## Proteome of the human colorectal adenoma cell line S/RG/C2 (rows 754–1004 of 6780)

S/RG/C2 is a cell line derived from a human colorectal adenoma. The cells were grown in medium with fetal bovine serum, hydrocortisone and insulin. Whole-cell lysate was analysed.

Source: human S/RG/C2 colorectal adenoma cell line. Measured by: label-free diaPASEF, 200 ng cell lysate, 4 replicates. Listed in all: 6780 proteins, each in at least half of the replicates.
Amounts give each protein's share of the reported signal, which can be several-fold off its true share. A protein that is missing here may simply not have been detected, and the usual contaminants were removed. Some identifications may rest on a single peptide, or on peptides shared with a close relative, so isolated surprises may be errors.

GALNT3 (Polypeptide N-acetylgalactosaminyltransferase 3) [Q14435]: 280 ppm; PPP2CA (Serine/threonine-protein phosphatase 2A catalytic subunit alpha isoform) [P67775]: 280 ppm; MVP (Major vault protein) [Q14764]: 280 ppm; LPP (Lipoma-preferred partner) [Q93052]: 280 ppm; ARF4 (ADP-ribosylation factor 4) [P18085]: 280 ppm; RNF126 (E3 ubiquitin-protein ligase RNF126) [Q9BV68]: 280 ppm; HIGD1A (HIG1 domain family member 1A, mitochondrial) [Q9Y241]: 280 ppm; TIMM10B (Mitochondrial import inner membrane translocase subunit Tim10 B) [Q9Y5J6]: 280 ppm; NUP50 (Nuclear pore complex protein Nup50) [Q9UKX7]: 280 ppm; TM9SF2 (Transmembrane 9 superfamily member 2) [Q99805]: 280 ppm; GNB1 (Guanine nucleotide-binding protein G(I)/G(S)/G(T) subunit beta-1) [P62873]: 280 ppm; RAB5C (Ras-related protein Rab-5C) [P51148]: 280 ppm; AVEN (Cell death regulator Aven) [Q9NQS1]: 280 ppm; YARS1 (Tyrosine--tRNA ligase, cytoplasmic) [P54577]: 280 ppm; ACADM (Medium-chain specific acyl-CoA dehydrogenase, mitochondrial) [P11310]: 280 ppm; COX8A (Cytochrome c oxidase subunit 8A, mitochondrial) [P10176]: 280 ppm; TTC1 (Tetratricopeptide repeat protein 1) [Q99614]: 280 ppm; RAB25 (Ras-related protein Rab-25) [P57735]: 280 ppm; TRIAP1 (TP53-regulated inhibitor of apoptosis 1) [O43715]: 280 ppm; COX20 (Cytochrome c oxidase assembly protein COX20, mitochondrial) [Q5RI15]: 280 ppm; CREB1 (Cyclic AMP-responsive element-binding protein 1) [P16220]: 280 ppm; MATR3 (Matrin-3) [P43243]: 270 ppm; CD99 (CD99 antigen) [P14209]: 270 ppm; EPS8L3 (Epidermal growth factor receptor kinase substrate 8-like protein 3) [Q8TE67]: 270 ppm; SMARCE1 (SWI/SNF-related matrix-associated actin-dependent regulator of chromatin subfamily E member 1) [Q969G3]: 270 ppm; RPS7 (Small ribosomal subunit protein eS7) [P62081]: 270 ppm; MRPL49 (Large ribosomal subunit protein mL49) [Q13405]: 270 ppm.
TMF1 (TATA element modulatory factor) [P82094]: 270 ppm; UGT1A10 (UDP-glucuronosyltransferase 1A10) [Q9HAW8]: 270 ppm; MSRB2 (Methionine-R-sulfoxide reductase B2, mitochondrial) [Q9Y3D2]: 270 ppm; SYAP1 (Synapse-associated protein 1) [Q96A49]: 270 ppm; VAPA (Vesicle-associated membrane protein-associated protein A) [Q9P0L0]: 270 ppm; TSC22D1 (TSC22 domain family protein 1) [Q15714]: 270 ppm; NDUFS7 (NADH dehydrogenase [ubiquinone] iron-sulfur protein 7, mitochondrial) [O75251]: 270 ppm; COX19 (Cytochrome c oxidase assembly protein COX19) [Q49B96]: 270 ppm; CORO7 (Coronin-7) [P57737]: 270 ppm; LYPLA2 (Acyl-protein thioesterase 2) [O95372]: 270 ppm; TMUB1 (Transmembrane and ubiquitin-like domain-containing protein 1) [Q9BVT8]: 270 ppm; MAL2 (Protein MAL2) [Q969L2]: 270 ppm; SLC11A2 (Natural resistance-associated macrophage protein 2) [P49281]: 270 ppm; KTN1 (Kinectin) [Q86UP2]: 270 ppm; CISD1 (CDGSH iron-sulfur domain-containing protein 1) [Q9NZ45]: 270 ppm; SUCLG1 (Succinate--CoA ligase [ADP/GDP-forming] subunit alpha, mitochondrial) [P53597]: 270 ppm; SGTA (Small glutamine-rich tetratricopeptide repeat-containing protein alpha) [O43765]: 270 ppm; ATP5MF (ATP synthase F(0) complex subunit f, mitochondrial) [P56134]: 270 ppm; APRT (Adenine phosphoribosyltransferase) [P07741]: 270 ppm; NDUFB1 (NADH dehydrogenase [ubiquinone] 1 beta subcomplex subunit 1) [O75438]: 270 ppm; ALDH3A2 (Aldehyde dehydrogenase family 3 member A2) [P51648]: 270 ppm; UBQLN2 (Ubiquilin-2) [Q9UHD9]: 270 ppm; MRPS23 (Small ribosomal subunit protein mS23) [Q9Y3D9]: 270 ppm; NDUFB7 (NADH dehydrogenase [ubiquinone] 1 beta subcomplex subunit 7) [P17568]: 270 ppm; EDF1 (Endothelial differentiation-related factor 1) [O60869]: 270 ppm; UBA1 (Ubiquitin-like modifier-activating enzyme 1) [P22314]: 260 ppm; SLC25A24 (Mitochondrial adenyl nucleotide antiporter SLC25A24) [Q6NUK1]: 260 ppm.
POLE3 (DNA polymerase epsilon subunit 3) [Q9NRF9]: 260 ppm; KDM5C (Lysine-specific demethylase 5C) [P41229]: 260 ppm; SRSF11 (Serine/arginine-rich splicing factor 11) [Q05519]: 260 ppm; HMGB1 (High mobility group protein B1) [P09429]: 260 ppm; CDC42 (Cell division control protein 42 homolog) [P60953]: 260 ppm; ARPC4 (Actin-related protein 2/3 complex subunit 4) [P59998]: 260 ppm; ACTR3 (Actin-related protein 3) [P61158]: 260 ppm; CGN (Cingulin) [Q9P2M7]: 260 ppm; EMD (Emerin) [P50402]: 260 ppm; BAG6 (Large proline-rich protein BAG6) [P46379]: 260 ppm; RPL24 (Large ribosomal subunit protein eL24) [P83731]: 260 ppm; RPL36AL (Ribosomal protein eL42-like) [Q969Q0]: 260 ppm; RPL10A (Large ribosomal subunit protein uL1) [P62906]: 260 ppm; OTUB1 (Ubiquitin thioesterase OTUB1) [Q96FW1]: 260 ppm; EEF1G (Elongation factor 1-gamma) [P26641]: 260 ppm; ELOC (Elongin-C) [Q15369]: 260 ppm; PYCARD (Apoptosis-associated speck-like protein containing a CARD) [Q9ULZ3]: 260 ppm; NEDD8 (Ubiquitin-like protein NEDD8) [Q15843]: 260 ppm; GNA11 (Guanine nucleotide-binding protein subunit alpha-11) [P29992]: 260 ppm; PLOD3 (Multifunctional procollagen lysine hydroxylase and glycosyltransferase LH3) [O60568]: 250 ppm; MAP7 (Ensconsin) [Q14244]: 250 ppm; NDUFA10 (NADH dehydrogenase [ubiquinone] 1 alpha subcomplex subunit 10, mitochondrial) [O95299]: 250 ppm; SNRPGP15/SNRPG (Putative small nuclear ribonucleoprotein G-like protein 15) [A8MWD9]: 250 ppm; HSD11B2 (11-beta-hydroxysteroid dehydrogenase type 2) [P80365]: 250 ppm; PLGRKT (Plasminogen receptor (KT)) [Q9HBL7]: 250 ppm; MRPL58 (Large ribosomal subunit protein mL62) [Q14197]: 250 ppm; ADAM10 (Disintegrin and metalloproteinase domain-containing protein 10) [O14672]: 250 ppm.
POLR1D (DNA-directed RNA polymerases I and III subunit RPAC2) [P0DPB6]: 250 ppm; MAX (Protein max) [P61244]: 250 ppm; ACTR2 (Actin-related protein 2) [P61160]: 250 ppm; EPRS1 (Bifunctional glutamate/proline--tRNA ligase) [P07814]: 250 ppm; CNDP2 (Cytosolic non-specific dipeptidase) [Q96KP4]: 250 ppm; ALDH7A1 (Alpha-aminoadipic semialdehyde dehydrogenase) [P49419]: 250 ppm; PABPC1 (Polyadenylate-binding protein 1) [P11940]: 250 ppm; GOLGA2 (Golgin subfamily A member 2) [Q08379]: 250 ppm; RPL23A (Large ribosomal subunit protein uL23) [P62750]: 250 ppm; AKT1S1 (Proline-rich AKT1 substrate 1) [Q96B36]: 250 ppm; CTSC (Dipeptidyl peptidase 1) [P53634]: 250 ppm; SF3A3 (Splicing factor 3A subunit 3) [Q12874]: 250 ppm; APEX1 (DNA repair nuclease/redox regulator APEX1) [P27695]: 250 ppm; H1-2 (Histone H1.2) [P16403]: 250 ppm; AKR1B10 (Aldo-keto reductase family 1 member B10) [O60218]: 250 ppm; XRCC5 (X-ray repair cross-complementing protein 5) [P13010]: 250 ppm; HMGN5 (High mobility group nucleosome-binding domain-containing protein 5) [P82970]: 240 ppm; UQCC2 (Ubiquinol-cytochrome c reductase complex assembly factor 2) [Q9BRT2]: 240 ppm; MIX23 (Protein MIX23) [Q4VC31]: 240 ppm; CCDC9 (Coiled-coil domain-containing protein 9) [Q9Y3X0]: 240 ppm; AIMP1 (Aminoacyl tRNA synthase complex-interacting multifunctional protein 1) [Q12904]: 240 ppm; CXADR (Coxsackievirus and adenovirus receptor) [P78310]: 240 ppm; PSMA5 (Proteasome subunit alpha type-5) [P28066]: 240 ppm; PMM2 (Phosphomannomutase 2) [O15305]: 240 ppm; PGLS (6-phosphogluconolactonase) [O95336]: 240 ppm; LAMTOR1 (Ragulator complex protein LAMTOR1) [Q6IAA8]: 240 ppm; BAD (Bcl2-associated agonist of cell death) [Q92934]: 240 ppm.
ARPC5L (Actin-related protein 2/3 complex subunit 5-like protein) [Q9BPX5]: 240 ppm; FAM3C (Protein FAM3C) [Q92520]: 240 ppm; ASAH1 (Acid ceramidase) [Q13510]: 240 ppm; FKBP3 (Peptidyl-prolyl cis-trans isomerase FKBP3) [Q00688]: 240 ppm; STX12 (Syntaxin-12) [Q86Y82]: 240 ppm; PDCD6IP (Programmed cell death 6-interacting protein) [Q8WUM4]: 240 ppm; GPRC5A (Retinoic acid-induced protein 3) [Q8NFJ5]: 240 ppm; APOE (Apolipoprotein E) [P02649]: 240 ppm; SFXN1 (Sideroflexin-1) [Q9H9B4]: 240 ppm; RRP9 (U3 small nucleolar RNA-interacting protein 2) [O43818]: 240 ppm; LRP1 (Prolow-density lipoprotein receptor-related protein 1) [Q07954]: 240 ppm; NDUFS1 (NADH-ubiquinone oxidoreductase 75 kDa subunit, mitochondrial) [P28331]: 240 ppm; SNRPB/SNRPN (Small nuclear ribonucleoprotein-associated proteins B and B') [P14678]: 240 ppm; AKAP1 (A-kinase anchor protein 1, mitochondrial) [Q92667]: 240 ppm; PA2G4 (Proliferation-associated protein 2G4) [Q9UQ80]: 240 ppm; TMEM63A (Mechanosensitive cation channel TMEM63A) [O94886]: 240 ppm; ECE1 (Endothelin-converting enzyme 1) [P42892]: 240 ppm; MIEN1 (Migration and invasion enhancer 1) [Q9BRT3]: 230 ppm; GFUS (GDP-L-fucose synthase) [Q13630]: 230 ppm; TPT1 (Translationally-controlled tumor protein) [P13693]: 230 ppm; FXN (Frataxin, mitochondrial) [Q16595]: 230 ppm; CD63 (CD63 antigen) [P08962]: 230 ppm; THRAP3 (Thyroid hormone receptor-associated protein 3) [Q9Y2W1]: 230 ppm; SDC4 (Syndecan-4) [P31431]: 230 ppm; SERINC5 (Serine incorporator 5) [Q86VE9]: 230 ppm; DNAJA2 (DnaJ homolog subfamily A member 2) [O60884]: 230 ppm; SNAP23 (Synaptosomal-associated protein 23) [O00161]: 230 ppm.
HGS (Hepatocyte growth factor-regulated tyrosine kinase substrate) [O14964]: 230 ppm; GCSH (Glycine cleavage system H protein, mitochondrial) [P23434]: 230 ppm; TPP1 (Tripeptidyl-peptidase 1) [O14773]: 230 ppm; CLPP (ATP-dependent Clp protease proteolytic subunit, mitochondrial) [Q16740]: 230 ppm; GSPT1 (Eukaryotic peptide chain release factor GTP-binding subunit ERF3A) [P15170]: 230 ppm; CSRP1 (Cysteine and glycine-rich protein 1) [P21291]: 230 ppm; MYH14 (Myosin-14) [Q7Z406]: 230 ppm; CMC1 (COX assembly mitochondrial protein homolog) [Q7Z7K0]: 230 ppm; SMIM20 (Small integral membrane protein 20) [Q8N5G0]: 230 ppm; U2AF1 (Splicing factor U2AF 35 kDa subunit) [Q01081]: 230 ppm; SNRPA1 (U2 small nuclear ribonucleoprotein A') [P09661]: 230 ppm; PNPO (Pyridoxine-5'-phosphate oxidase) [Q9NVS9]: 230 ppm; SH3BGRL3 (SH3 domain-binding glutamic acid-rich-like protein 3) [Q9H299]: 230 ppm; PIGBOS1 (Protein PIGBOS1) [A0A0B4J2F0]: 230 ppm; ADI1 (Acireductone dioxygenase) [Q9BV57]: 230 ppm; RPS10 (Small ribosomal subunit protein eS10) [P46783]: 230 ppm; PPIF (Peptidyl-prolyl cis-trans isomerase F, mitochondrial) [P30405]: 230 ppm; EPS15 (Epidermal growth factor receptor substrate 15) [P42566]: 230 ppm; CPOX (Oxygen-dependent coproporphyrinogen-III oxidase, mitochondrial) [P36551]: 230 ppm; CCT6A (T-complex protein 1 subunit zeta) [P40227]: 230 ppm; MRPS22 (Small ribosomal subunit protein mS22) [P82650]: 230 ppm; LSM7 (U6 snRNA-associated Sm-like protein LSm7) [Q9UK45]: 230 ppm; SOD1 (Superoxide dismutase [Cu-Zn]) [P00441]: 230 ppm; PREP (Prolyl endopeptidase) [P48147]: 230 ppm; FCGRT (IgG receptor FcRn large subunit p51) [P55899]: 220 ppm; DHX9 (ATP-dependent RNA helicase A) [Q08211]: 220 ppm; CRELD2 (Protein disulfide isomerase CRELD2) [Q6UXH1]: 220 ppm.
CHERP (Calcium homeostasis endoplasmic reticulum protein) [Q8IWX8]: 220 ppm; CHMP4B (Charged multivesicular body protein 4b) [Q9H444]: 220 ppm; HMOX2 (Heme oxygenase 2) [P30519]: 220 ppm; COA3 (Cytochrome c oxidase assembly factor 3 homolog, mitochondrial) [Q9Y2R0]: 220 ppm; ANXA7 (Annexin A7) [P20073]: 220 ppm; PRKAR2A (cAMP-dependent protein kinase type II-alpha regulatory subunit) [P13861]: 220 ppm; MOGS (Mannosyl-oligosaccharide glucosidase) [Q13724]: 220 ppm; RPL9 (Large ribosomal subunit protein uL6) [P32969]: 220 ppm; EFNB1 (Ephrin-B1) [P98172]: 220 ppm; PQBP1 (Polyglutamine-binding protein 1) [O60828]: 220 ppm; GLS (Glutaminase kidney isoform, mitochondrial) [O94925]: 220 ppm; LETM1 (Mitochondrial proton/calcium exchanger protein) [O95202]: 220 ppm; NIPSNAP2 (Protein NipSnap homolog 2) [O75323]: 220 ppm; NUDC (Nuclear migration protein nudC) [Q9Y266]: 220 ppm; MEP1A (Meprin A subunit alpha) [Q16819]: 220 ppm; RTCB (RNA-splicing ligase RtcB homolog) [Q9Y3I0]: 220 ppm; NDUFV1 (NADH dehydrogenase [ubiquinone] flavoprotein 1, mitochondrial) [P49821]: 220 ppm; CAAP1 (Caspase activity and apoptosis inhibitor 1) [Q9H8G2]: 220 ppm; PDHA1 (Pyruvate dehydrogenase E1 component subunit alpha, somatic form, mitochondrial) [P08559]: 220 ppm; NACA (Nascent polypeptide-associated complex subunit alpha, muscle-specific form) [E9PAV3]: 220 ppm; SULT1A1 (Sulfotransferase 1A1) [P50225]: 220 ppm; GSTO1 (Glutathione S-transferase omega-1) [P78417]: 220 ppm; GATC (Glutamyl-tRNA(Gln) amidotransferase subunit C, mitochondrial) [O43716]: 220 ppm; CCT7 (T-complex protein 1 subunit eta) [Q99832]: 220 ppm; PSMC3 (26S proteasome regulatory subunit 6A) [P17980]: 220 ppm; B4GALT1 (Beta-1,4-galactosyltransferase 1) [P15291]: 220 ppm; SNAP29 (Synaptosomal-associated protein 29) [O95721]: 220 ppm.
ANXA11 (Annexin A11) [P50995]: 220 ppm; DNAJA3 (DnaJ homolog subfamily A member 3, mitochondrial) [Q96EY1]: 220 ppm; TFAM (Transcription factor A, mitochondrial) [Q00059]: 210 ppm; LNPK (Endoplasmic reticulum junction formation protein lunapark) [Q9C0E8]: 210 ppm; ISCU (Iron-sulfur cluster assembly enzyme ISCU) [Q9H1K1]: 210 ppm; SORL1 (Sortilin-related receptor) [Q92673]: 210 ppm; TALDO1 (Transaldolase) [P37837]: 210 ppm; PSPC1 (Paraspeckle component 1) [Q8WXF1]: 210 ppm; UQCRC2 (Cytochrome b-c1 complex subunit 2, mitochondrial) [P22695]: 210 ppm; RNF113A (E3 ubiquitin-protein ligase RNF113A) [O15541]: 210 ppm; SARS1 (Serine--tRNA ligase, cytoplasmic) [P49591]: 210 ppm; COA4 (Cytochrome c oxidase assembly factor 4 homolog, mitochondrial) [Q9NYJ1]: 210 ppm; CDCP1 (CUB domain-containing protein 1) [Q9H5V8]: 210 ppm; POLR2I (DNA-directed RNA polymerase II subunit RPB9) [P36954]: 210 ppm; BID (BH3-interacting domain death agonist) [P55957]: 210 ppm; HEXA (Beta-hexosaminidase subunit alpha) [P06865]: 210 ppm; CCS (Copper chaperone for superoxide dismutase) [O14618]: 210 ppm; ABLIM1 (Actin-binding LIM protein 1) [O14639]: 210 ppm; ANXA3 (Annexin A3) [P12429]: 210 ppm; NOX1 (NADPH oxidase 1) [Q9Y5S8]: 210 ppm; DDX5 (Probable ATP-dependent RNA helicase DDX5) [P17844]: 210 ppm; RPLP0 (Large ribosomal subunit protein uL10) [P05388]: 210 ppm; NANS (N-acetylneuraminate-9-phosphate synthase) [Q9NR45]: 210 ppm; UCHL5 (Ubiquitin carboxyl-terminal hydrolase isozyme L5) [Q9Y5K5]: 210 ppm; AAMDC (Mth938 domain-containing protein) [Q9H7C9]: 210 ppm; REEP5 (Receptor expression-enhancing protein 5) [Q00765]: 210 ppm; GPX2 (Glutathione peroxidase 2) [P18283]: 210 ppm.
INS (Insulin) [P01308]: 210 ppm; MRPL19 (Large ribosomal subunit protein bL19m) [P49406]: 210 ppm; LRPPRC (Leucine-rich PPR motif-containing protein, mitochondrial) [P42704]: 210 ppm; FUCA2 (Plasma alpha-L-fucosidase) [Q9BTY2]: 210 ppm; PPP1R2 (Protein phosphatase inhibitor 2) [P41236]: 210 ppm; EIF6 (Eukaryotic translation initiation factor 6) [P56537]: 210 ppm; PEPD (Xaa-Pro dipeptidase) [P12955]: 200 ppm; RPS13 (Small ribosomal subunit protein uS15) [P62277]: 200 ppm; SH3KBP1 (SH3 domain-containing kinase-binding protein 1) [Q96B97]: 200 ppm; NRAS (GTPase NRas) [P01111]: 200 ppm; HLA-B (HLA class I histocompatibility antigen, B alpha chain) [P01889]: 200 ppm; NDUFS4 (NADH dehydrogenase [ubiquinone] iron-sulfur protein 4, mitochondrial) [O43181]: 200 ppm; RBM14 (RNA-binding protein 14) [Q96PK6]: 200 ppm; ATOX1 (Copper transport protein ATOX1) [O00244]: 200 ppm; ATP2A2 (Sarcoplasmic/endoplasmic reticulum calcium ATPase 2) [P16615]: 200 ppm; PCBD2 (Pterin-4-alpha-carbinolamine dehydratase 2) [Q9H0N5]: 200 ppm; ALCAM (CD166 antigen) [Q13740]: 200 ppm; MYH9 (Myosin-9) [P35579]: 200 ppm; PPP1CA (Serine/threonine-protein phosphatase PP1-alpha catalytic subunit) [P62136]: 200 ppm; GRHPR (Glyoxylate reductase/hydroxypyruvate reductase) [Q9UBQ7]: 200 ppm; TMEM30B (Cell cycle control protein 50B) [Q3MIR4]: 200 ppm; CLN5 (Bis(monoacylglycero)phosphate synthase CLN5) [O75503]: 200 ppm; EIF4G1 (Eukaryotic translation initiation factor 4 gamma 1) [Q04637]: 200 ppm; PPP1CB (Serine/threonine-protein phosphatase PP1-beta catalytic subunit) [P62140]: 200 ppm; ILF3 (Interleukin enhancer-binding factor 3) [Q12906]: 200 ppm; GPALPP1 (GPALPP motifs-containing protein 1) [Q8IXQ4]: 200 ppm; STX3 (Syntaxin-3) [Q13277]: 200 ppm.
GLUD1 (Glutamate dehydrogenase 1, mitochondrial) [P00367]: 200 ppm; STT3B (Dolichyl-diphosphooligosaccharide--protein glycosyltransferase subunit STT3B) [Q8TCJ2]: 200 ppm; S100A13 (Protein S100-A13) [Q99584]: 200 ppm; DLAT (Dihydrolipoyllysine-residue acetyltransferase component of pyruvate dehydrogenase complex, mitochondrial) [P10515]: 200 ppm; RALY (RNA-binding protein Raly) [Q9UKM9]: 200 ppm; RPL23 (Large ribosomal subunit protein uL14) [P62829]: 200 ppm; GALNT4 (Polypeptide N-acetylgalactosaminyltransferase 4) [Q8N4A0]: 200 ppm; YBX1 (Y-box-binding protein 1) [P67809]: 200 ppm.